LARS1, Leucine--tRNA ligase, cytoplasmic in Homo sapiens (entries 1 to 297 of 1188)

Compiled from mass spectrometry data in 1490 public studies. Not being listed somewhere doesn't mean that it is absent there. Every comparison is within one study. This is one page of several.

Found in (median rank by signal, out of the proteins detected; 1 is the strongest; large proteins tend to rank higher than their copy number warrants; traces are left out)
CuFi-5 cells  rank 22 of 3700 (1 study)
LM2 cells  rank 60 of 7400 (1 study)
iPSC-derived neuronal cells  rank 75 of 7600 (1 study)
THP-1 macrophages (Homo sapiens with Vaccinia virus)  rank 90 of 7200 (1 study)
SNU-C5 cells (Homo sapiens with Escherichia coli)  rank 100 of 9100 (1 study)
mammary epithelial and breast cancer cell lines  rank 73 of 4300 (1 study)
GSC456 glioblastoma stem cells  rank 100 of 7000 (1 study)
1BR3-hTERT cells  rank 100 of 7400 (1 study)
SNU-C5 cells  rank 110 of 8000 (1 study)
MEL202 R625G-DEG cells  rank 120 of 7900 (1 study)
naive pluripotent stem cells  rank 87 of 4300 (1 study)
osteosarcoma cells  rank 110 of 7100 (1 study)
cultured breast cell line  rank 110 of 6900 (1 study)
fibroblasts (Homo sapiens with human cytomegalovirus)  rank 110 of 6600 (1 study)
embryoid bodies  rank 120 of 7200 (1 study)
intracellular in epithelial cells (Pseudomonas aeruginosa with Homo sapiens)  rank 100 of 4200 (1 study)
Ewing sarcoma xenograft tumors (Homo sapiens with Mus musculus)  rank 120 of 5600 (1 study)
KM12L4a cells  rank 120 of 5600 (1 study)
urothelial cells  rank 140 of 7500 (1 study)
urothelial cells (Homo sapiens with BK polyomavirus)  rank 140 of 7500 (1 study)
giant cell tumor of bone cells  rank 140 of 7000 (1 study)
renal proximal tubular epithelial cells (Homo sapiens with BK polyomavirus)  rank 150 of 7500 (1 study)
kidney tubular epithelial cells  rank 160 of 9200 (1 study)
renal proximal tubular epithelial cells  rank 150 of 7500 (1 study)
cervical squamous cell carcinoma cells  rank 140 of 6300 (1 study)
JJN-3 cells  rank 160 of 8400 (1 study)
HFFF-TERT fibroblasts (Homo sapiens with Human betaherpesvirus 5)  rank 150 of 7000 (2 studies, 81 to 210)
HFFF2 cells (Homo sapiens with Human betaherpesvirus 5)  rank 150 of 6800 (1 study)
RC-K8 cells  rank 160 of 7800 (1 study)
NCI-H929 cells  rank 170 of 8500 (1 study)
TIG-3 cells  rank 150 of 6700 (1 study)
UPMD2 cells  rank 110 of 3200 (1 study)
A673 cells  rank 150 of 5900 (2 studies, 78 to 220)
stem cell-derived cerebral organoids  rank 140 of 5600 (1 study)
TEX cells  rank 160 of 6800 (1 study)
A549-hACE2 cells (Homo sapiens with Severe acute respiratory syndrome coronavirus 2)  rank 170 of 6700 (1 study)
A549-hACE2 cells  rank 180 of 6700 (1 study)
HFFF-TERT fibroblasts (Homo sapiens with human cytomegalovirus)  rank 160 of 5800 (1 study)
iPSC-derived neural cells  rank 210 of 8300 (1 study)
OCI-Ly1 cells  rank 200 of 7900 (1 study)
SW1463 cells  rank 220 of 8600 (1 study)
NCH82 cells  rank 120 of 2600 (1 study)
CHME3 cells  rank 140 of 3800 (1 study)
293T cells (Homo sapiens with Severe acute respiratory syndrome coronavirus 2)  rank 210 of 7600 (1 study)
A549 cells (Homo sapiens with Simian adenovirus Y25 with Severe acute respiratory syndrome coronavirus 2)  rank 200 of 6400 (1 study)
UPMM2 cells  rank 140 of 3000 (1 study)
GP2d cells  rank 200 of 6200 (1 study)
bladder cancer cell lines  rank 170 of 4900 (1 study)
SaOS-2 cells  rank 210 of 7000 (1 study)
UPMM3 cells  rank 140 of 3200 (1 study)
Ewing sarcoma cells  rank 220 of 7300 (1 study)
Kasumi-1 cells  rank 170 of 4500 (3 studies, 170 to 300)
MKL-1 cells (Homo sapiens with Merkel cell polyomavirus)  rank 160 of 3900 (1 study)
HLE-B3 cells  rank 170 of 4600 (1 study)
SCC13 cells  rank 170 of 4400 (1 study)
NCI-H660 cells  rank 260 of 9500 (1 study)
KBM-7 cells  rank 230 of 7500 (1 study)
D283 Med cells  rank 260 of 9600 (1 study)
SK-N-SH cells (Homo sapiens with Severe acute respiratory syndrome coronavirus 2)  rank 180 of 4600 (1 study)
MRC-5 cells (Homo sapiens with Simian adenovirus Y25 with Severe acute respiratory syndrome coronavirus 2)  rank 210 of 5900 (1 study)
HFFF-TERT fibroblasts  rank 220 of 6900 (2 studies)
Patu-T cells  rank 140 of 2800 (1 study)
urothelial tumoroids  rank 170 of 3800 (1 study)
differentiated neural progenitor cells  rank 210 of 5900 (1 study)
WaGa cells (Homo sapiens with Merkel cell polyomavirus)  rank 180 of 4200 (1 study)
1321N1 cells  rank 290 of 11000 (1 study)
HFFF-TERT fibroblasts (Homo sapiens with Vaccinia virus)  rank 230 of 6900 (2 studies)
RERF-LC-KJ cells  rank 160 of 3300 (1 study)
AC16 cells (Homo sapiens with Severe acute respiratory syndrome coronavirus 2)  rank 190 of 4400 (1 study)
cultured cancer cells  rank 260 of 8300 (1 study)
LS180 cells  rank 300 of 11000 (1 study)
MCF7 and T47D cells  rank 250 of 7400 (1 study)
embryonic stem cells  rank 240 of 7100 (6 studies, 72 to 690)
PSN1 cells  rank 280 of 8900 (1 study)
retinal pigment epithelium  rank 250 of 7100 (1 study)
BT-549 cells  rank 220 of 5900 (4 studies, 94 to 500)
fibroblasts (Homo sapiens with Murine respirovirus)  rank 250 of 7300 (1 study)
iPS cells  rank 170 of 3400 (5 studies, 120 to 620)
iPSC-derived astrocytes (Homo sapiens with JC polyomavirus)  rank 260 of 7600 (1 study)
LNCaP-abl cells  rank 130 of 1900 (1 study)
MOLT-4 cells  rank 220 of 5600 (2 studies, 190 to 260)
RD cells (Homo sapiens with Enterovirus A71)  rank 160 of 2600 (1 study)
PLB-985 cells  rank 240 of 5900 (1 study)
JeKo-1 cells  rank 230 of 5500 (1 study)
A549 cells (Homo sapiens with Human adenovirus C serotype 5)  rank 240 of 5600 (1 study)
pericytes  rank 260 of 6500 (1 study)
293T cells  rank 240 of 5400 (2 studies, 220 to 260)
ovarian clear cell carcinoma cells  rank 250 of 6100 (1 study)
Hs 578T cells  rank 240 of 5600 (2 studies, 160 to 330)
placenta barrier model  rank 270 of 7000 (1 study)
NCI-H1568 cells  rank 280 of 7200 (1 study)
92-1 cells  rank 180 of 2900 (1 study)
HFFF2 cells  rank 270 of 6700 (1 study)
U1 cells (Homo sapiens with Human immunodeficiency virus 1)  rank 270 of 6400 (1 study)
Huh7 cells (Homo sapiens with Severe acute respiratory syndrome coronavirus 2)  rank 260 of 5900 (2 studies, 230 to 290)
prostate tumor orthograft (Homo sapiens with Mus musculus)  rank 190 of 3000 (1 study)
luminal progenitor cells  rank 260 of 5800 (1 study)
RS4;11 cells  rank 260 of 5800 (1 study)
SK-N-BE(2) cells (Homo sapiens with Human alphaherpesvirus 3)  rank 270 of 5600 (1 study)
SF188 cells  rank 190 of 2800 (1 study)
Flp-In T-REx 293 cells  rank 330 of 8300 (1 study)
HCCLM3 cells  rank 280 of 5800 (1 study)
NB1 cells  rank 330 of 8300 (2 studies, 82 to 580)
SIG-M5 cells  rank 280 of 5800 (1 study)
SW1990 cells  rank 310 of 7000 (1 study)
PeTa cells  rank 220 of 3700 (1 study)
MDA-MB-468 cells  rank 280 of 5600 (5 studies, 240 to 530)
Huh7 cells (Homo sapiens with SARS coronavirus)  rank 300 of 6500 (1 study)
osteoblasts  rank 320 of 7100 (1 study)
SK-N-BE(2) cells  rank 300 of 6600 (2 studies, 220 to 390)
HL-60 cells  rank 250 of 4600 (6 studies, 100 to 880)
K029A cells  rank 310 of 6600 (1 study)
RKO cells  rank 280 of 5200 (9 studies, middle half 190 to 420)
UM-UC-3 cells  rank 250 of 4100 (2 studies, 230 to 260)
low-grade serous ovarian cancer cells  rank 220 of 3400 (1 study)
lymphoblastoid cells  rank 230 of 3600 (2 studies)
OCI-AML2 cells  rank 280 of 5200 (2 studies, 200 to 360)
mesangial cells  rank 320 of 6800 (1 study)
internal thoracic artery endothelial cells  rank 220 of 3000 (1 study)
nasal mucosa  rank 250 of 4000 (1 study)
MDA-MB-231-LM2 cells  rank 300 of 5600 (1 study)
melanoma  rank 350 of 7300 (3 studies, 220 to 1500)
U937 cells  rank 300 of 5400 (6 studies, 130 to 610)
THP-1 cells (Homo sapiens with Semliki Forest virus)  rank 300 of 4900 (1 study)
neuroblastoma cells  rank 220 of 2700 (2 studies, 220 to 230)
LUHMES cells  rank 300 of 4700 (2 studies, 180 to 410)
ME-1 cells  rank 330 of 5800 (1 study)
iPSC-derived cardiac cells  rank 360 of 6800 (1 study)
patient-derived tumoroids  rank 360 of 6600 (1 study)
ML-2 cells  rank 330 of 5800 (1 study)
fibroblasts (Homo sapiens with Human betaherpesvirus 5)  rank 360 of 6900 (1 study)
OCI-AML5 cells  rank 340 of 5900 (1 study)
iPSC-derived neurons  rank 360 of 6800 (6 studies, 140 to 990)
bone marrow stromal stem cells  rank 270 of 3700 (1 study)
MCF7-TR cells  rank 250 of 3100 (1 study)
Huh7 cells (Homo sapiens with MERS coronavirus)  rank 370 of 6900 (1 study)
induced pluripotent stem cells  rank 370 of 7000 (20 studies, middle half 250 to 440)
DKFZ-BT40 cells  rank 340 of 5600 (1 study)
NCI-H838 cells  rank 260 of 3100 (1 study)
HEL92.1.7 cells  rank 350 of 5800 (1 study)
UT-7 cells  rank 360 of 5900 (1 study)
PC-3 and PC-3M cells  rank 240 of 2600 (1 study)
Panc 10.05 cells  rank 340 of 5500 (1 study)
pancreatic neuroendocrine neoplasm  rank 390 of 7000 (1 study)
LNCaP cells  rank 330 of 5000 (8 studies, middle half 280 to 390)
HEK293 Flp-In cells  rank 430 of 8400 (1 study)
T-REx-293 cells  rank 400 of 7100 (2 studies, 340 to 450)
lentoid bodies  rank 440 of 8700 (1 study)
COR-L24 cells  rank 440 of 8500 (1 study)
A549-ACE2 cells  rank 360 of 5700 (3 studies, 180 to 1500)
A549-ACE2 cells (Homo sapiens with Severe acute respiratory syndrome coronavirus 2)  rank 360 of 5700 (3 studies, 180 to 1500)
Expi293F cells  rank 280 of 3400 (1 study)
iPSC-derived retinal pigment epithelium  rank 420 of 7600 (1 study)
AsPC-1 cells  rank 310 of 4000 (3 studies, 200 to 480)
urothelial tumor cells  rank 300 of 3700 (1 study)
SK-MEL-28 cells  rank 410 of 7000 (2 studies, 260 to 560)
CD34+ hematopoietic stem/progenitor cells  rank 410 of 7000 (1 study)
KCNR cells  rank 470 of 8700 (1 study)
H4 neuroglioma cells  rank 290 of 3500 (1 study)
SW480 and SW620 cells  rank 300 of 3700 (1 study)
Tig120 fibroblasts  rank 300 of 3500 (1 study)
DKFZ-BT66 cells  rank 380 of 5700 (1 study)
T47D cells  rank 330 of 4300 (8 studies, middle half 240 to 530)
SUM159PT cells  rank 380 of 5600 (5 studies, 150 to 920)
A549 cells (Homo sapiens with Influenza B virus)  rank 380 of 5300 (1 study)
enteroids  rank 410 of 6300 (1 study)
SEM cells  rank 470 of 8100 (1 study)
glioma stem cells  rank 440 of 7000 (3 studies, 430 to 570)
U251 cells  rank 390 of 5400 (3 studies, 320 to 660)
pericytes (Homo sapiens with Human immunodeficiency virus 1 with Severe acute respiratory syndrome coronavirus 2)  rank 430 of 6500 (1 study)
A375 cells  rank 400 of 5600 (16 studies, middle half 320 to 490)
C-28/I2 cells  rank 330 of 3800 (1 study)
HEK293T cells  rank 390 of 5300 (46 studies, middle half 240 to 580)
N/TERT keratinocytes  rank 370 of 4700 (1 study)
EOL-1 cells  rank 410 of 5900 (1 study)
organotypic epidermis  rank 440 of 6700 (1 study)
H4 cells  rank 390 of 5100 (1 study)
Jurkat cells  rank 420 of 5900 (18 studies, middle half 300 to 670)
dermal microvascular endothelial cells  rank 450 of 6700 (2 studies, 160 to 740)
2102Ep cells  rank 310 of 3200 (1 study)
T-ALL cells  rank 380 of 4800 (2 studies)
Mast97 cells  rank 520 of 8700 (1 study)
low-grade serous ovarian carcinoma cell lines  rank 410 of 5500 (1 study)
ACH-3P cells  rank 280 of 2600 (1 study)
ChiPS4 cells  rank 350 of 3900 (1 study)
SNU-423 cells  rank 460 of 6600 (1 study)
OKF6/TERT1 cells  rank 360 of 4100 (1 study)
H9 embryonic stem cells  rank 380 of 4600 (1 study)
WM239A cells  rank 480 of 7200 (1 study)
SKM-1 cells  rank 440 of 6000 (1 study)
LP-1 cells  rank 520 of 8100 (1 study)
MM6 cells  rank 440 of 5900 (1 study)
pericytes (Homo sapiens with Severe acute respiratory syndrome coronavirus 2)  rank 470 of 6500 (1 study)
OVSAHO cells  rank 410 of 5000 (1 study)
SeAx cells  rank 340 of 3500 (1 study)
HD-MB03 cells  rank 390 of 4300 (2 studies, 370 to 410)
U2OS cells  rank 410 of 4800 (20 studies, middle half 220 to 670)
tumor pericytes  rank 440 of 5600 (1 study)
SCaBER cells  rank 440 of 5400 (1 study)
HBEC3-KT cells  rank 400 of 4600 (1 study)
HK-2 cells (Homo sapiens with Severe acute respiratory syndrome coronavirus 2)  rank 390 of 4300 (1 study)
colorectal cancer organoids  rank 470 of 6200 (3 studies, 93 to 890)
RPMI-8226 cells  rank 420 of 4900 (3 studies, 150 to 910)
HMy2.C1R cells  rank 530 of 7700 (1 study)
SK-MEL-2 cells  rank 490 of 6600 (1 study)
GAMG cells  rank 500 of 7000 (2 studies, 450 to 560)
acute myeloid leukemia cells  rank 400 of 4300 (1 study)
intestinal epithelial cell monolayers  rank 450 of 5500 (1 study)
CCRF-CEM cells  rank 370 of 3600 (1 study)
meibomian gland carcinoma cells  rank 370 of 3800 (1 study)
Flp-In 293 cells  rank 530 of 7700 (1 study)
OCI-AML3 cells  rank 400 of 4300 (3 studies, 250 to 430)
UMRC-2 cells  rank 300 of 2400 (1 study)
PC-3 cells  rank 470 of 5800 (10 studies, middle half 290 to 530)
hepatic stellate cells  rank 490 of 6400 (1 study)
KM12SM cells  rank 500 of 6700 (1 study)
PL-21 cells  rank 460 of 5700 (1 study)
A-498 cells  rank 450 of 5300 (2 studies, 250 to 650)
lymphoma cell lines  rank 590 of 9100 (1 study)
mesenchymal stem cells  rank 430 of 4800 (4 studies, 180 to 790)
HPB-ALL cells  rank 350 of 3200 (1 study)
MAST109 cells  rank 580 of 8700 (1 study)
WPMY-1 cells  rank 340 of 3100 (1 study)
OECM-1 cells  rank 510 of 6700 (1 study)
HAP1 cells  rank 520 of 7000 (12 studies, middle half 350 to 750)
SH-SY5Y cells  rank 530 of 7100 (16 studies, middle half 240 to 730)
low-density neutrophils  rank 360 of 3200 (1 study)
BE(2)-C cells  rank 460 of 5400 (2 studies, 350 to 570)
P12-ICHIKAWA cells  rank 360 of 3300 (1 study)
K562 cells  rank 480 of 5800 (23 studies, middle half 320 to 600)
KM12C cells  rank 520 of 6800 (1 study)
Ramos cells  rank 420 of 4500 (5 studies, 190 to 760)
DU145 cells  rank 500 of 6200 (2 studies)
PNT1A cells  rank 460 of 5300 (1 study)
dermal lymphatic endothelial cells  rank 440 of 4600 (1 study)
B-ALL cells  rank 270 of 1800 (1 study)
HEK293 cells  rank 470 of 5500 (52 studies, middle half 290 to 730)
liver sinusoidal endothelial cells  rank 530 of 6800 (1 study)
induced neurons  rank 490 of 5900 (5 studies, 470 to 810)
HEK293T cells (Homo sapiens with Severe acute respiratory syndrome coronavirus 2)  rank 470 of 5200 (1 study)
hTERT RPE-1 cells  rank 550 of 7100 (3 studies, 180 to 1000)
SGBS preadipocytes  rank 330 of 2600 (1 study)
HSMM-C3 cells  rank 420 of 4100 (1 study)
iPSC-derived cortical neurons  rank 480 of 5500 (2 studies, 230 to 730)
H1299 cells  rank 560 of 7300 (3 studies, 420 to 700)
prostate cancer organoids  rank 550 of 7100 (1 study)
endothelial colony forming cells  rank 600 of 8300 (1 study)
LNCaP AI cells  rank 540 of 6700 (1 study)
A549 cells (Homo sapiens with Severe acute respiratory syndrome coronavirus 2)  rank 420 of 4100 (4 studies, 220 to 1200)
Mono-Mac-6 cells  rank 510 of 6000 (1 study)
Burkitt lymphoma tumor  rank 460 of 4900 (1 study)
MRC-5 cells  rank 390 of 3500 (3 studies, 220 to 780)
EA.hy926 cells  rank 590 of 7900 (2 studies, 540 to 640)
A549 cells  rank 520 of 6200 (32 studies, middle half 360 to 770)
HCT116 cells  rank 480 of 5300 (33 studies, middle half 350 to 580)
KMS-34 cells  rank 460 of 4700 (1 study)
diffuse intrinsic pontine glioma cells  rank 340 of 2600 (1 study)
NBL-S cells  rank 420 of 3900 (1 study)
CD34+ bone marrow cells  rank 430 of 4100 (1 study)
synovial fibroblasts  rank 520 of 6000 (1 study)
tumor  rank 530 of 6200 (1 study)
Huh1 cells  rank 510 of 5900 (2 studies, 170 to 860)
HaCaT cells (Homo sapiens with Human alphaherpesvirus 1)  rank 510 of 5800 (1 study)
MIA PaCa-2 cells  rank 480 of 5100 (13 studies, middle half 360 to 570)
MV4-11 cells  rank 540 of 6300 (6 studies, 220 to 940)
MEG-01 cells  rank 580 of 7300 (2 studies, 510 to 640)
MOLT-16 cells  rank 390 of 3400 (1 study)
choroid plexus organoids  rank 540 of 6300 (1 study)
THP-1 macrophages  rank 470 of 4800 (9 studies, middle half 360 to 640)
LS1034 cells  rank 600 of 7900 (1 study)
peripheral blood mononuclear cells  rank 520 of 5900 (5 studies, 460 to 2000)
TT cells  rank 610 of 8100 (1 study)
KM12 cells  rank 510 of 5500 (2 studies, 280 to 740)
iPSC-derived cardioids  rank 460 of 4600 (1 study)
gastric cancer cell lines  rank 600 of 7500 (1 study)
Hep3B2.1-7 cells  rank 560 of 6600 (1 study)
RD cells  rank 610 of 7700 (2 studies, 370 to 850)
ARPE-19 cells  rank 560 of 6600 (2 studies, 200 to 920)
NLF cells  rank 420 of 3600 (1 study)
PEER cells  rank 400 of 3400 (1 study)
endothelial cells  rank 360 of 2700 (2 studies, 120 to 600)
Caco-2 cells (Homo sapiens with Severe acute respiratory syndrome coronavirus 2)  rank 500 of 5100 (4 studies, 290 to 650)
MDA-MB-231 cells  rank 450 of 4100 (40 studies, middle half 220 to 720)
brain microvascular endothelial cells  rank 520 of 5300 (3 studies, 420 to 720)
pleura  rank 530 of 5500 (1 study)
DAOY cells  rank 550 of 5900 (2 studies, 530 to 570)
proximal tubular epithelial cells  rank 570 of 6400 (1 study)
U-87 MG cells  rank 520 of 5200 (4 studies, 340 to 1000)
NB4 cells  rank 500 of 4900 (2 studies, 490 to 520)
KG-1 cells  rank 560 of 6000 (1 study)
prefrontal cortex  rank 670 of 8500 (1 study)
cerebral organoids  rank 550 of 5700 (8 studies, middle half 470 to 780)
MOLM-13 cells  rank 510 of 4800 (4 studies, 83 to 970)
HUVEC-CS cells  rank 560 of 5900 (1 study)
bone marrow plasma cells  rank 520 of 4900 (2 studies, 210 to 820)
iPSC-derived myoblasts  rank 560 of 5700 (1 study)
H441 cells  rank 640 of 7600 (3 studies, 580 to 1500)